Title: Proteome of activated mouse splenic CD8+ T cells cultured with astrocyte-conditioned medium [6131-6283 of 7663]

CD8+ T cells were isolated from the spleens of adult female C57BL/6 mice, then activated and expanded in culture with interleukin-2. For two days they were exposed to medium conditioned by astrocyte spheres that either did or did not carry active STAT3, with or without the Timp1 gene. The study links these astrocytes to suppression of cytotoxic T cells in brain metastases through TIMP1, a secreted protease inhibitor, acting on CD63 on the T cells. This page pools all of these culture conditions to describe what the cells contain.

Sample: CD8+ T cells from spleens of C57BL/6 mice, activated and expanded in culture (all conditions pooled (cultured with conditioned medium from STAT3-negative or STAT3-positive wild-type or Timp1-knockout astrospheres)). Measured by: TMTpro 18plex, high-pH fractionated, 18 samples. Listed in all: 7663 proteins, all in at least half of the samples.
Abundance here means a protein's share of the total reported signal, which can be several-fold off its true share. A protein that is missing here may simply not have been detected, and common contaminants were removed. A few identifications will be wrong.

{"gene": "Cradd", "protein name": "Death domain-containing protein CRADD", "abundance (ppm)": 17}
{"gene": "Trps1", "protein name": "Zinc finger transcription factor Trps1", "abundance (ppm)": 17}
{"gene": "Pskh1", "protein name": "Serine/threonine-protein kinase H1", "abundance (ppm)": 17}
{"gene": "Fahd2a", "protein name": "Oxaloacetate tautomerase Fahd2a, mitochondrial", "abundance (ppm)": 17}
{"gene": "Mnt", "protein name": "Max-binding protein MNT", "abundance (ppm)": 17}
{"gene": "Mapkapk5", "protein name": "MAP kinase-activated protein kinase 5", "abundance (ppm)": 17}
{"gene": "Ppp3r1", "protein name": "Calcineurin subunit B type 1", "abundance (ppm)": 17}
{"gene": "Kctd17", "protein name": "Potassium channel tetramerisation domain containing 17", "abundance (ppm)": 17}
{"gene": "S100a1", "protein name": "Protein S100-A1", "abundance (ppm)": 17}
{"gene": "Glipr1", "protein name": "Glioma pathogenesis-related protein 1", "abundance (ppm)": 17}
{"gene": "Pkp4", "protein name": "Plakophilin-4", "abundance (ppm)": 17}
{"gene": "Timm17a", "protein name": "Mitochondrial import inner membrane translocase subunit Tim17-A", "abundance (ppm)": 17}
{"gene": "Dnph1", "protein name": "5-hydroxymethyl-dUMP N-hydrolase", "abundance (ppm)": 17}
{"gene": "Fadd", "protein name": "FAS-associated death domain protein", "abundance (ppm)": 17}
{"gene": "Gkap1", "protein name": "G kinase-anchoring protein 1", "abundance (ppm)": 17}
{"gene": "Tomm22", "protein name": "Mitochondrial import receptor subunit TOM22 homolog", "abundance (ppm)": 17}
{"gene": "Smad3", "protein name": "Mothers against decapentaplegic homolog 3", "abundance (ppm)": 17}
{"gene": "Pptc7", "protein name": "Protein phosphatase PTC7 homolog", "abundance (ppm)": 17}
{"gene": "Phyh", "protein name": "Phytanoyl-CoA dioxygenase, peroxisomal", "abundance (ppm)": 17}
{"gene": "Sesn3", "protein name": "Sestrin-3", "abundance (ppm)": 17}
{"gene": "Znf668", "protein name": "Zinc finger protein 668", "abundance (ppm)": 17}
{"gene": "Fam20b", "protein name": "Glycosaminoglycan xylosylkinase", "abundance (ppm)": 17}
{"gene": "Msantd4", "protein name": "Myb/SANT-like DNA-binding domain-containing protein 4", "abundance (ppm)": 17}
{"gene": "P33monox", "protein name": "Putative monooxygenase p33MONOX", "abundance (ppm)": 17}
{"gene": "Anapc13", "protein name": "Anaphase-promoting complex subunit 13", "abundance (ppm)": 17}
{"gene": "Mrm1", "protein name": "rRNA methyltransferase 1, mitochondrial", "abundance (ppm)": 17}
{"gene": "Plscr3", "protein name": "Phospholipid scramblase 3", "abundance (ppm)": 17}
{"gene": "Sash1", "protein name": "SAM and SH3 domain-containing protein 1", "abundance (ppm)": 17}
{"gene": "Leprotl1", "protein name": "Leptin receptor overlapping transcript-like 1", "abundance (ppm)": 17}
{"gene": "Skp2", "protein name": "S-phase kinase-associated protein 2", "abundance (ppm)": 17}
{"gene": "Tns1", "protein name": "Tensin-1", "abundance (ppm)": 17}
{"gene": "Hps6", "protein name": "BLOC-2 complex member HPS6", "abundance (ppm)": 17}
{"gene": "Pdcd2l", "protein name": "Programmed cell death protein 2-like", "abundance (ppm)": 17}
{"gene": "Rad9a", "protein name": "Cell cycle checkpoint control protein RAD9A", "abundance (ppm)": 17}
{"gene": "Taf8", "protein name": "Transcription initiation factor TFIID subunit 8", "abundance (ppm)": 17}
{"gene": "Snx8", "protein name": "Sorting nexin-8", "abundance (ppm)": 17}
{"gene": "Traf7", "protein name": "E3 ubiquitin-protein ligase TRAF7", "abundance (ppm)": 17}
{"gene": "Tspan14", "protein name": "Tetraspanin-14", "abundance (ppm)": 17}
{"gene": "Ahr", "protein name": "Aryl hydrocarbon receptor", "abundance (ppm)": 17}
{"gene": "Dusp19", "protein name": "Dual specificity protein phosphatase 19", "abundance (ppm)": 17}
{"gene": "Cox10", "protein name": "Protoheme IX farnesyltransferase, mitochondrial", "abundance (ppm)": 17}
{"gene": "Urm1", "protein name": "Ubiquitin-related modifier 1", "abundance (ppm)": 17}
{"gene": "Ptpn18", "protein name": "Tyrosine-protein phosphatase non-receptor type 18", "abundance (ppm)": 17}
{"gene": "Ccdc90b", "protein name": "Coiled-coil domain-containing protein 90B, mitochondrial", "abundance (ppm)": 17}
{"gene": "Cenpk", "protein name": "Centromere protein K", "abundance (ppm)": 17}
{"gene": "Mpc2", "protein name": "Mitochondrial pyruvate carrier 2", "abundance (ppm)": 17}
{"gene": "Mtrf1l", "protein name": "Peptide chain release factor 1-like, mitochondrial", "abundance (ppm)": 17}
{"gene": "Gramd1a", "protein name": "Protein Aster-A", "abundance (ppm)": 17}
{"gene": "Agtpbp1", "protein name": "Cytosolic carboxypeptidase 1", "abundance (ppm)": 17}
{"gene": "Fam3a", "protein name": "Protein FAM3A", "abundance (ppm)": 17}
{"gene": "Q9CWU4", "protein name": "UPF0690 protein C1orf52 homolog", "abundance (ppm)": 17}
{"gene": "Rgs14", "protein name": "Regulator of G-protein signaling 14", "abundance (ppm)": 17}
{"gene": "Terf1", "protein name": "Telomeric repeat-binding factor 1", "abundance (ppm)": 17}
{"gene": "Lef1", "protein name": "Lymphoid enhancer-binding factor 1", "abundance (ppm)": 17}
{"gene": "Cacul1", "protein name": "CDK2-associated and cullin domain-containing protein 1", "abundance (ppm)": 17}
{"gene": "Arid5a", "protein name": "AT-rich interactive domain-containing protein 5A", "abundance (ppm)": 17}
{"gene": "Wdr19", "protein name": "WD repeat-containing protein 19", "abundance (ppm)": 17}
{"gene": "Tbc1d25", "protein name": "TBC1 domain family member 25", "abundance (ppm)": 17}
{"gene": "Dnah8", "protein name": "Dynein axonemal heavy chain 8", "abundance (ppm)": 17}
{"gene": "Znf280d", "protein name": "Zinc finger protein 280D", "abundance (ppm)": 17}
{"gene": "Tmem263", "protein name": "Transmembrane protein 263", "abundance (ppm)": 17}
{"gene": "Fam83h", "protein name": "Protein FAM83H", "abundance (ppm)": 17}
{"gene": "Rnf169", "protein name": "E3 ubiquitin-protein ligase RNF169", "abundance (ppm)": 17}
{"gene": "Ip6k1", "protein name": "Inositol hexakisphosphate kinase 1", "abundance (ppm)": 17}
{"gene": "Map3k1", "protein name": "Mitogen-activated protein kinase kinase kinase 1", "abundance (ppm)": 17}
{"gene": "Abcd4", "protein name": "Lysosomal cobalamin transporter ABCD4", "abundance (ppm)": 17}
{"gene": "Tfb2m", "protein name": "Dimethyladenosine transferase 2, mitochondrial", "abundance (ppm)": 17}
{"gene": "Anks1a", "protein name": "Ankyrin repeat and SAM domain-containing protein 1A", "abundance (ppm)": 17}
{"gene": "Ccm2", "protein name": "Cerebral cavernous malformations protein 2 homolog", "abundance (ppm)": 17}
{"gene": "Tstd3", "protein name": "Thiosulfate sulfurtransferase/rhodanese-like domain-containing protein 3", "abundance (ppm)": 17}
{"gene": "Oas2", "protein name": "2'-5'-oligoadenylate synthase 2", "abundance (ppm)": 17}
{"gene": "Dop1a", "protein name": "Protein DOP1A", "abundance (ppm)": 17}
{"gene": "Mpg", "protein name": "DNA-3-methyladenine glycosylase", "abundance (ppm)": 17}
{"gene": "Tprn", "protein name": "Taperin", "abundance (ppm)": 17}
{"gene": "Nudt1", "protein name": "Oxidized purine nucleoside triphosphate hydrolase", "abundance (ppm)": 17}
{"gene": "Trub2", "protein name": "Pseudouridylate synthase TRUB2, mitochondrial", "abundance (ppm)": 17}
{"gene": "Zbtb17", "protein name": "Zinc finger and BTB domain-containing protein 17", "abundance (ppm)": 17}
{"gene": "Pdp2", "protein name": "[Pyruvate dehydrogenase [acetyl-transferring]]-phosphatase 2, mitochondrial", "abundance (ppm)": 17}
{"gene": "Nadsyn1", "protein name": "Glutamine-dependent NAD(+) synthetase", "abundance (ppm)": 17}
{"gene": "Znf462", "protein name": "Zinc finger protein 462", "abundance (ppm)": 17}
{"gene": "Fgd3", "protein name": "FYVE, RhoGEF and PH domain-containing protein 3", "abundance (ppm)": 17}
{"gene": "Sox6", "protein name": "Transcription factor SOX-6", "abundance (ppm)": 17}
{"gene": "Gpatch11", "protein name": "G patch domain-containing protein 11", "abundance (ppm)": 17}
{"gene": "Suco", "protein name": "SUN domain-containing ossification factor", "abundance (ppm)": 17}
{"gene": "Zhx2", "protein name": "Zinc fingers and homeoboxes protein 2", "abundance (ppm)": 17}
{"gene": "Abl2", "protein name": "Tyrosine-protein kinase ABL2", "abundance (ppm)": 17}
{"gene": "Tipin", "protein name": "TIMELESS-interacting protein", "abundance (ppm)": 16}
{"gene": "Ubl3", "protein name": "Ubiquitin-like protein 3", "abundance (ppm)": 16}
{"gene": "Gpr108", "protein name": "Protein GPR108", "abundance (ppm)": 16}
{"gene": "Kmt5a", "protein name": "N-lysine methyltransferase KMT5A", "abundance (ppm)": 16}
{"gene": "Rbm48", "protein name": "RNA-binding protein 48", "abundance (ppm)": 16}
{"gene": "Dpy19l4", "protein name": "Probable C-mannosyltransferase DPY19L4", "abundance (ppm)": 16}
{"gene": "Yipf6", "protein name": "Protein YIPF6", "abundance (ppm)": 16}
{"gene": "Slc11a2", "protein name": "Natural resistance-associated macrophage protein 2", "abundance (ppm)": 16}
{"gene": "Plpp2", "protein name": "Phospholipid phosphatase 2", "abundance (ppm)": 16}
{"gene": "Septin5", "protein name": "Septin-5", "abundance (ppm)": 16}
{"gene": "Pafah1b2", "protein name": "Platelet-activating factor acetylhydrolase IB subunit alpha2", "abundance (ppm)": 16}
{"gene": "Pip4p1", "protein name": "Type 1 phosphatidylinositol 4,5-bisphosphate 4-phosphatase", "abundance (ppm)": 16}
{"gene": "Rab39b", "protein name": "Ras-related protein Rab-39B", "abundance (ppm)": 16}
{"gene": "Alg10b", "protein name": "Dol-P-Glc:Glc(2)Man(9)GlcNAc(2)-PP-Dol alpha-1,2-glucosyltransferase", "abundance (ppm)": 16}
{"gene": "Ikbke", "protein name": "Inhibitor of nuclear factor kappa-B kinase subunit epsilon", "abundance (ppm)": 16}
{"gene": "Sidt1", "protein name": "SID1 transmembrane family member 1", "abundance (ppm)": 16}
{"gene": "Ppm1d", "protein name": "Protein phosphatase 1D", "abundance (ppm)": 16}
{"gene": "Commd5", "protein name": "COMM domain-containing protein 5", "abundance (ppm)": 16}
{"gene": "Desi1", "protein name": "Desumoylating isopeptidase 1", "abundance (ppm)": 16}
{"gene": "Chd7", "protein name": "Chromodomain-helicase-DNA-binding protein 7", "abundance (ppm)": 16}
{"gene": "Whamm", "protein name": "WASP homolog-associated protein with actin, membranes and microtubules", "abundance (ppm)": 16}
{"gene": "Pigo", "protein name": "GPI ethanolamine phosphate transferase 3, catalytic subunit", "abundance (ppm)": 16}
{"gene": "Dpy19l3", "protein name": "Protein C-mannosyl-transferase DPY19L3", "abundance (ppm)": 16}
{"gene": "Hmgn3", "protein name": "High mobility group nucleosome-binding domain-containing protein 3", "abundance (ppm)": 16}
{"gene": "Atxn7l3b", "protein name": "Ataxin-7-like protein 3B", "abundance (ppm)": 16}
{"gene": "Itgb7", "protein name": "Integrin beta-7", "abundance (ppm)": 16}
{"gene": "Sbno2", "protein name": "Protein strawberry notch homolog 2", "abundance (ppm)": 16}
{"gene": "Slc7a6os", "protein name": "Probable RNA polymerase II nuclear localization protein SLC7A6OS", "abundance (ppm)": 16}
{"gene": "Snrnp35", "protein name": "U11/U12 small nuclear ribonucleoprotein 35 kDa protein", "abundance (ppm)": 16}
{"gene": "Smim8", "protein name": "Small integral membrane protein 8", "abundance (ppm)": 16}
{"gene": "Prr11", "protein name": "Proline-rich protein 11", "abundance (ppm)": 16}
{"gene": "Rhbdf1", "protein name": "Inactive rhomboid protein 1", "abundance (ppm)": 16}
{"gene": "Dhtkd1", "protein name": "2-oxoadipate dehydrogenase complex component E1", "abundance (ppm)": 16}
{"gene": "Rlig1", "protein name": "RNA ligase 1", "abundance (ppm)": 16}
{"gene": "Rab28", "protein name": "Ras-related protein Rab-28", "abundance (ppm)": 16}
{"gene": "Deptor", "protein name": "DEP domain-containing mTOR-interacting protein", "abundance (ppm)": 16}
{"gene": "Dpagt1", "protein name": "UDP-N-acetylglucosamine--dolichyl-phosphate N-acetylglucosaminephosphotransferase", "abundance (ppm)": 16}
{"gene": "Hdac8", "protein name": "Histone deacetylase 8", "abundance (ppm)": 16}
{"gene": "Hmgxb4", "protein name": "High mobility group protein 2-like 1", "abundance (ppm)": 16}
{"gene": "Tmem230", "protein name": "Transmembrane protein 230", "abundance (ppm)": 16}
{"gene": "Mrps14", "protein name": "Small ribosomal subunit protein uS14m", "abundance (ppm)": 16}
{"gene": "Slc12a6", "protein name": "Solute carrier family 12 member 6", "abundance (ppm)": 16}
{"gene": "Snip1", "protein name": "Smad nuclear-interacting protein 1", "abundance (ppm)": 16}
{"gene": "Chac2", "protein name": "Putative glutathione-specific gamma-glutamylcyclotransferase 2", "abundance (ppm)": 16}
{"gene": "TCAIM", "protein name": "T-cell activation inhibitor, mitochondrial", "abundance (ppm)": 16}
{"gene": "Rsrp1", "protein name": "Arginine/serine-rich protein 1", "abundance (ppm)": 16}
{"gene": "Iqce", "protein name": "IQ domain-containing protein E", "abundance (ppm)": 16}
{"gene": "Eapp", "protein name": "E2F-associated phosphoprotein", "abundance (ppm)": 16}
{"gene": "Q8K207", "protein name": "Uncharacterized protein C1orf21 homolog", "abundance (ppm)": 16}
{"gene": "Asnsd1", "protein name": "Asparagine synthetase domain-containing protein 1", "abundance (ppm)": 16}
{"gene": "Habp4", "protein name": "Intracellular hyaluronan-binding protein 4", "abundance (ppm)": 16}
{"gene": "Supt7l", "protein name": "STAGA complex 65 subunit gamma", "abundance (ppm)": 16}
{"gene": "Mettl6", "protein name": "tRNA N(3)-cytidine methyltransferase METTL6", "abundance (ppm)": 16}
{"gene": "Ston1", "protein name": "Stonin-1", "abundance (ppm)": 16}
{"gene": "Pkmyt1", "protein name": "Membrane-associated tyrosine- and threonine-specific cdc2-inhibitory kinase", "abundance (ppm)": 16}
{"gene": "Ndufb6", "protein name": "NADH dehydrogenase [ubiquinone] 1 beta subcomplex subunit 6", "abundance (ppm)": 16}
{"gene": "Ap4m1", "protein name": "AP-4 complex subunit mu-1", "abundance (ppm)": 16}
{"gene": "Ifi30", "protein name": "Gamma-interferon-inducible lysosomal thiol reductase", "abundance (ppm)": 16}
{"gene": "Rft1", "protein name": "Man(5)GlcNAc(2)-PP-dolichol translocation protein RFT1", "abundance (ppm)": 16}
{"gene": "Tbx2", "protein name": "T-box transcription factor TBX2", "abundance (ppm)": 16}
{"gene": "Tnrc6c", "protein name": "Trinucleotide repeat-containing gene 6C protein", "abundance (ppm)": 16}
{"gene": "Jak2", "protein name": "Tyrosine-protein kinase JAK2", "abundance (ppm)": 16}
{"gene": "Rnaseh2c", "protein name": "Ribonuclease H2 subunit C", "abundance (ppm)": 16}
{"gene": "Phlda3", "protein name": "Pleckstrin homology-like domain family A member 3", "abundance (ppm)": 16}
{"gene": "Itfg1", "protein name": "T-cell immunomodulatory protein", "abundance (ppm)": 16}
{"gene": "Nr4a3", "protein name": "Nuclear receptor subfamily 4 group A member 3", "abundance (ppm)": 16}
{"gene": "H2-Aa", "protein name": "H-2 class II histocompatibility antigen, A-K alpha chain", "abundance (ppm)": 16}